**RPL5, Large ribosomal subunit protein uL18, Felis catus [A0ABI7XNL3]**

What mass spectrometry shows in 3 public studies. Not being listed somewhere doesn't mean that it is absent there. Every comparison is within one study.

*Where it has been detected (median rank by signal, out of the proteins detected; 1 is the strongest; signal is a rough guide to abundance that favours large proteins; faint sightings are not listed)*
* renal cortex — no. 510 of 2600 (1 study)
* renal medulla — no. 680 of 2400 (1 study)
* oocytes — no. 1200 of 3200 (1 study)
* blood serum — no. 1100 of 1600 (1 study)